Homo sapiens QTRT2 Queuine tRNA-ribosyltransferase accessory subunit 2 [Q9H974] (entries 1 to 238 of 476)

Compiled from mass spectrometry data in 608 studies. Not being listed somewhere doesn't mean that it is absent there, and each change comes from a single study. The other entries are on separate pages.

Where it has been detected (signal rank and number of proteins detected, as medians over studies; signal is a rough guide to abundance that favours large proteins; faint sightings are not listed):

Ewing sarcoma cells: rank 1300 of 7300 (1 study)
colon cancer cells: rank 1200 of 6100 (1 study)
patient-derived tumoroids: rank 1200 of 6600 (1 study)
QBI-293 cells: rank 1400 of 7000 (1 study)
lymphoma cell lines: rank 1700 of 9100 (1 study)
MelJuSo cells: rank 1500 of 6700 (1 study)
MD55A3 cells: rank 1700 of 7700 (1 study)
CHLA-266 cells: rank 1000 of 2700 (1 study)
SU-DIPGXIII cells: rank 1000 of 2600 (1 study)
SKOV3-IP1 cells: rank 1600 of 6300 (1 study)
H4 cells: rank 1500 of 5100 (1 study)
NCI-H660 cells: rank 2100 of 9500 (1 study)
MNT-1 cells: rank 1600 of 5800 (2 studies, 1500 to 1800)
choroid plexus organoids: rank 1700 of 6300 (1 study)
SW1463 cells: rank 2100 of 8600 (1 study)
1321N1 cells: rank 2400 of 11000 (1 study)
SCaBER cells: rank 1700 of 5400 (1 study)
BT40 cells: rank 1700 of 4600 (1 study)
Kasumi-1 cells: rank 1800 of 5200 (2 studies, 700 to 2800)
SQ20B cells: rank 1400 of 3200 (1 study)
LS180 cells: rank 2700 of 11000 (1 study)
PSN1 cells: rank 2400 of 8900 (1 study)
DLD-1 cells: rank 2300 of 7800 (4 studies, 1900 to 3300)
tumor pericytes: rank 2000 of 5600 (1 study)
PEO1 cells: rank 2100 of 6300 (1 study)
Ishikawa cells: rank 2200 of 6800 (1 study)
NT2-D1 cells: rank 1900 of 4800 (1 study)
RC-K8 cells: rank 2400 of 7800 (1 study)
SK-MEL-147 cells: rank 2400 of 8000 (1 study)
induced pluripotent stem cells: rank 2500 of 7700 (15 studies, middle half 2300 to 2800)
HT-1080 cells: rank 2300 of 6600 (4 studies, 1500 to 3600)
bladder cancer cell lines: rank 2000 of 4900 (1 study)
H9 embryonic stem cells: rank 1900 of 4600 (1 study)
NLF cells: rank 1700 of 3600 (1 study)
OV81.2 cells: rank 2500 of 7200 (1 study)
PC-3 cells: rank 2400 of 6600 (8 studies, middle half 2100 to 2700)
KMS-34 cells: rank 2000 of 4700 (1 study)
A431 cells: rank 2600 of 7900 (3 studies, 2400 to 3000)
iPS cells: rank 1900 of 4300 (3 studies, 1400 to 3200)
OV231 cells: rank 2500 of 7200 (1 study)
LPS141 cells: rank 2400 of 6600 (1 study)
CD34+ bone marrow cells: rank 1900 of 4100 (1 study)
epithelial cells: rank 1600 of 2900 (1 study)
CD34+ hematopoietic stem/progenitor cells: rank 2500 of 7000 (1 study)
BxPC-3 cells: rank 1700 of 3400 (2 studies)
Jurkat cells: rank 2400 of 6500 (13 studies, middle half 2200 to 3400)
brain organoids (Homo sapiens with Oropouche virus): rank 2200 of 5200 (1 study)
HEK293 cells: rank 2500 of 6900 (33 studies, middle half 2100 to 2900)
Panc-1 cells: rank 2400 of 6600 (5 studies, 1500 to 3300)
92-1 cells: rank 1600 of 2900 (1 study)
GSC456 glioblastoma stem cells: rank 2500 of 7000 (1 study)
fibroblasts (Homo sapiens with human cytomegalovirus): rank 2500 of 6600 (1 study)
Ramos cells: rank 2300 of 5500 (4 studies, 1700 to 3500)
A549-ACE2 cells: rank 2300 of 5700 (3 studies, 2000 to 3700)
D283 Med cells: rank 3000 of 9600 (1 study)
pluripotent stem cells: rank 2300 of 5600 (1 study)
OVCAR-3 cells: rank 2900 of 8700 (2 studies, 2700 to 3000)
A549-ACE2 cells (Homo sapiens with Severe acute respiratory syndrome coronavirus 2): rank 2300 of 5700 (3 studies, 1600 to 3700)
RKO cells: rank 2500 of 6500 (6 studies, 2300 to 3700)
HaCaT cells: rank 2800 of 8400 (3 studies, 2800 to 3400)
LS1034 cells: rank 2800 of 7900 (1 study)
U1 cells (Homo sapiens with Human immunodeficiency virus 1): rank 2500 of 6400 (1 study)
SK-N-BE(2)-C cells: rank 2100 of 4700 (1 study)
SW480 and SW620 cells: rank 1900 of 3700 (1 study)
NCI-H1975 cells: rank 2800 of 7900 (1 study)
AML blasts: rank 2400 of 5800 (2 studies, 1900 to 2900)
A673 cells: rank 2400 of 5900 (2 studies, 2200 to 2600)
prostate cancer organoids: rank 2700 of 7100 (1 study)
H4 neuroglioma cells: rank 1900 of 3500 (1 study)
Flp-In T-REx 293 cells: rank 2900 of 8300 (1 study)
LS174T cells: rank 2200 of 4700 (2 studies, 2000 to 2400)
HD-MB03 cells: rank 2100 of 4300 (2 studies, 1800 to 2400)
MIA PaCa-2 cells: rank 2600 of 6100 (7 studies, 2400 to 3400)
A549-ACE2 cells (Homo sapiens with Severe acute respiratory syndrome-related coronavirus): rank 2500 of 5700 (1 study)
A375 cells: rank 2500 of 6000 (12 studies, middle half 2200 to 3000)
HepG2 cells: rank 2800 of 7200 (15 studies, middle half 2600 to 3300)
293T cells (Homo sapiens with Severe acute respiratory syndrome coronavirus 2): rank 2900 of 7600 (1 study)
Panc 10.05 cells: rank 2400 of 5500 (1 study)
prostate tumor orthograft (Homo sapiens with Mus musculus): rank 1800 of 3000 (1 study)
KYSE-270 cells: rank 3000 of 8300 (1 study)
SK-MEL-28 cells: rank 3500 of 11000 (1 study)
SW480 cells: rank 2900 of 7400 (6 studies, 2500 to 3300)
NALM-6 cells: rank 3000 of 8100 (1 study)
trophectoderm-like cells: rank 3100 of 8600 (1 study)
embryoid bodies: rank 2900 of 7200 (1 study)
VM-Cub-1 cells: rank 1600 of 2400 (1 study)
intermediate monocytes: rank 2200 of 4100 (1 study)
BE(2)-C cells: rank 2500 of 5400 (2 studies, 2300 to 2700)
A549 cells (Homo sapiens with Severe acute respiratory syndrome coronavirus 2): rank 2500 of 5500 (2 studies, 450 to 4600)
peripheral blood leukocytes: rank 2200 of 4100 (1 study)
H441 cells: rank 3000 of 7700 (2 studies, 2900 to 3100)
A549 cells (Homo sapiens with Influenza B virus): rank 2500 of 5300 (1 study)
HUVEC-CS cells: rank 2600 of 5900 (1 study)
neural stem cells: rank 3100 of 8400 (2 studies, 3100 to 3200)
293T cells: rank 2500 of 5400 (2 studies, 2100 to 2800)
KG-1 cells: rank 2600 of 6000 (1 study)
AML cells: rank 2600 of 5800 (4 studies, 2000 to 2800)
HEK293T cells: rank 2600 of 5700 (35 studies, middle half 2100 to 2900)
JJN-3 cells: rank 3100 of 8400 (1 study)
MCF7-TR cells: rank 1900 of 3100 (1 study)
HT-29 cells: rank 3100 of 8300 (4 studies, 2900 to 3200)
iPSC-derived midbrain progenitor cells: rank 2800 of 6700 (1 study)
H1299 cells: rank 3000 of 7500 (2 studies, 2400 to 3600)
KM12C cells: rank 2900 of 6800 (1 study)
stem cell-derived cerebral organoids: rank 2600 of 5600 (1 study)
pancreatic cancer cells: rank 3000 of 7000 (2 studies, 2700 to 3200)
monocyte-derived macrophages: rank 2700 of 5800 (2 studies, 1600 to 3800)
embryonic stem cells: rank 3000 of 7200 (5 studies, 2200 to 4200)
mobilized peripheral blood CD34+ cells: rank 3200 of 8300 (1 study)
leukemic stem/progenitor cells: rank 3200 of 7800 (1 study)
bone marrow plasma cells: rank 2300 of 3900 (1 study)
EA.hy926 cells: rank 3200 of 7900 (2 studies, 2500 to 3800)
U-87 MG cells: rank 3200 of 7900 (2 studies, 2300 to 4100)
HEK293 Flp-In cells: rank 3300 of 8400 (1 study)
Huh7 cells: rank 3200 of 7900 (6 studies, 2800 to 3400)
Huh7 cells (Homo sapiens with Severe acute respiratory syndrome coronavirus 2): rank 3200 of 7600 (1 study)
UPMM3 cells: rank 2100 of 3200 (1 study)
U937 cells: rank 2800 of 5800 (5 studies, 1400 to 3100)
LM3 cells: rank 2700 of 5300 (1 study)
neural progenitor cells: rank 3100 of 7300 (3 studies, 2900 to 3900)
RD cells: rank 3200 of 7700 (2 studies, 3000 to 3500)
PLB-985 cells: rank 2800 of 5900 (1 study)
DAOY cells: rank 2800 of 5900 (2 studies, 2600 to 3100)
NB4 cells: rank 2800 of 6000 (1 study)
SW620 cells: rank 3000 of 6800 (3 studies, 2300 to 3400)
JeKo-1 cells: rank 2800 of 5500 (1 study)
DU145 cells: rank 2900 of 6200 (2 studies, 1900 to 3900)
IMR-32 cells: rank 2100 of 3200 (1 study)
451Lu cells: rank 2300 of 4000 (1 study)
Hs 578T cells: rank 2800 of 5500 (1 study)
HCCLM3 cells: rank 2900 of 5800 (1 study)
NBL-S cells: rank 2300 of 3900 (1 study)
endometrium: rank 2400 of 4000 (1 study)
VCaP cells: rank 3200 of 7100 (1 study)
mammary xenograft tumor (Homo sapiens with Mus musculus): rank 3400 of 8100 (1 study)
U2OS cells: rank 3100 of 6600 (11 studies, middle half 2600 to 3600)
OCI-AML5 cells: rank 2900 of 5900 (1 study)
A549 cells (Homo sapiens with Influenza A virus): rank 3500 of 8600 (3 studies, 2500 to 5000)
MCF-7 cells: rank 3100 of 6600 (16 studies, middle half 2500 to 3300)
neuroblastoma cells: rank 2300 of 3800 (1 study)
LP-1 cells: rank 3400 of 8100 (1 study)
pancreatic stellate cells: rank 2500 of 4200 (1 study)
NCI-H2030 cells: rank 2900 of 5600 (2 studies, 1600 to 4100)
HCT116 cells: rank 3000 of 6000 (21 studies, middle half 2400 to 3500)
lentoid bodies: rank 3600 of 8700 (1 study)
iPSC-derived neurons: rank 3300 of 7500 (4 studies, 1700 to 4400)
OPM-2 cells: rank 3500 of 8100 (1 study)
U251 cells: rank 3100 of 6600 (2 studies, 2300 to 4000)
NB1 cells: rank 3500 of 8300 (2 studies, 3400 to 3600)
aortic endothelial cells: rank 3600 of 8600 (1 study)
KG-1a cells: rank 3000 of 6000 (1 study)
GAMG cells: rank 3200 of 7000 (2 studies, 1900 to 4600)
mesenchymal stem cells: rank 3200 of 6900 (2 studies, 2800 to 3600)
HAP1 cells: rank 3300 of 7100 (9 studies, middle half 3000 to 3400)
brain endothelial cells: rank 3600 of 8500 (1 study)
HepAD38 cells: rank 2600 of 4400 (1 study)
Flp-In 293 cells: rank 3400 of 7700 (1 study)
SUM159PT cells: rank 3000 of 6000 (4 studies, 2500 to 3500)
MDA-MB-468 cells: rank 3200 of 6700 (3 studies, 2600 to 4100)
MV4-11 cells: rank 3100 of 6300 (6 studies, 2000 to 4200)
OECM-1 cells: rank 3200 of 6700 (1 study)
A549 cells: rank 3300 of 7300 (16 studies, middle half 2800 to 3900)
143B cells: rank 2600 of 4500 (1 study)
JSQ-3 cells: rank 2200 of 3300 (1 study)
endothelial colony forming cells: rank 3600 of 8300 (1 study)
OCI-AML3 cells: rank 2800 of 5200 (2 studies, 2300 to 3400)
cerebral organoids: rank 3300 of 6800 (4 studies, 2400 to 3500)
BT-474 cells: rank 3000 of 5800 (4 studies, 2800 to 3300)
NCI-H23 cells: rank 3100 of 6100 (2 studies, 2400 to 3800)
T24 cells: rank 3000 of 5700 (3 studies, 1300 to 3700)
P12-ICHIKAWA cells: rank 2300 of 3300 (1 study)
CCRF-CEM cells: rank 2400 of 3600 (1 study)
NCI-H929 cells: rank 3700 of 8500 (1 study)
induced neurons: rank 3700 of 8700 (2 studies, 3400 to 4000)
A375R cells: rank 3000 of 5600 (1 study)
PL-21 cells: rank 3000 of 5700 (1 study)
22Rv1 cells: rank 3200 of 6300 (4 studies, 2600 to 3300)
T cells: rank 2800 of 4900 (2 studies, 2400 to 3200)
Ewing sarcoma xenograft tumors (Homo sapiens with Mus musculus): rank 3000 of 5600 (1 study)
SK-MEL-2 cells: rank 3300 of 6600 (1 study)
colorectal cancer organoids: rank 3200 of 6300 (2 studies, 3100 to 3300)
OCI-Ly1 cells: rank 3600 of 7900 (1 study)
UM-UC-3 cells: rank 2600 of 4100 (2 studies, 2200 to 3000)
PEER cells: rank 2400 of 3400 (1 study)
ML-2 cells: rank 3100 of 5800 (1 study)
brain microvascular endothelial cells: rank 2900 of 5100 (4 studies, 2700 to 5000)
LX-2 cells: rank 3500 of 7300 (2 studies, 3400 to 3500)
iPSC-derived myoblasts: rank 3100 of 5700 (1 study)
iPSC-derived cardiomyocytes: rank 3800 of 8600 (2 studies, 3300 to 4200)
breast tumor: rank 2700 of 4500 (2 studies, 2600 to 2900)
BLM cells: rank 3600 of 7700 (1 study)
bone marrow mesenchymal stem cells: rank 3400 of 7100 (1 study)
COR-L24 cells: rank 3800 of 8500 (1 study)
MCF10A cells: rank 3500 of 7300 (4 studies, 2600 to 4100)
T-REx-293 cells: rank 3400 of 7100 (2 studies, 3100 to 3800)
BT-20 cells: rank 3700 of 8100 (1 study)
AsPC-1 cells: rank 3000 of 5300 (2 studies, 2100 to 4000)
gastric cancer cell lines: rank 3600 of 7500 (1 study)
LOUCY cells: rank 2500 of 3600 (1 study)
HEL92.1.7 cells: rank 3200 of 5800 (1 study)
SNU-C5 cells (Homo sapiens with Escherichia coli): rank 3900 of 9100 (1 study)
ME-1 cells: rank 3100 of 5800 (1 study)
MM.1S cells: rank 3400 of 6800 (5 studies, 2800 to 3700)
Caco-2 cells: rank 2900 of 5100 (2 studies, 1700 to 4100)
keratinocytes: rank 2700 of 4300 (3 studies, 2500 to 2800)
LNCaP AI cells: rank 3400 of 6700 (1 study)
lung endothelial cells: rank 3800 of 8500 (1 study)
MDA-MB-231 cells: rank 3200 of 5900 (13 studies, middle half 2900 to 3300)
pluripotent stem cell-derived neurons: rank 2600 of 4100 (1 study)
K562 cells: rank 3500 of 6900 (16 studies, middle half 2900 to 3800)
NCI-H1568 cells: rank 3500 of 7200 (1 study)
Huh7 xenograft tumor (Homo sapiens with Mus musculus): rank 2800 of 4400 (1 study)
SCC13 cells: rank 2700 of 4400 (1 study)
cardiac organoids: rank 3400 of 6600 (1 study)
limbal epithelial stem cells: rank 2700 of 4100 (1 study)
KM12SM cells: rank 3400 of 6700 (1 study)
EOL-1 cells: rank 3200 of 5900 (1 study)
colorectal adenoma: rank 3300 of 6300 (2 studies, 2700 to 3900)
A549 cells (Homo sapiens with Simian adenovirus Y25 with Severe acute respiratory syndrome coronavirus 2): rank 3300 of 6400 (1 study)
MEL202 R625G-DEG cells: rank 3700 of 7900 (1 study)
glioblastoma cells: rank 3900 of 8700 (2 studies, 3800 to 4000)
THP-1 macrophages: rank 3000 of 5200 (4 studies, 2600 to 3600)
SK-BR-3 cells: rank 3100 of 5600 (1 study)
LNCaP cells: rank 3400 of 6400 (4 studies, 2300 to 4000)
RS4;11 cells: rank 3200 of 5800 (1 study)
EBC-1 cells: rank 3600 of 7100 (1 study)
giant cell tumor of bone cells: rank 3600 of 7000 (1 study)
microglia: rank 3600 of 7200 (1 study)
THP-1 cells: rank 3300 of 6100 (9 studies, middle half 3200 to 3800)
N/TERT keratinocytes: rank 2900 of 4700 (1 study)
iPSC-derived neuronal cells: rank 3700 of 7600 (1 study)
BT-549 cells: rank 3600 of 7000 (3 studies, 2900 to 4900)
SaOS-2 cells: rank 3600 of 7000 (1 study)
RCC4 cells: rank 3400 of 6300 (1 study)
MM6 cells: rank 3300 of 5900 (1 study)
SNU-C5 cells: rank 3800 of 8000 (1 study)
SK-N-BE(2) cells (Homo sapiens with Human alphaherpesvirus 3): rank 3200 of 5600 (1 study)
SU.86.86 cells: rank 3800 of 7900 (1 study)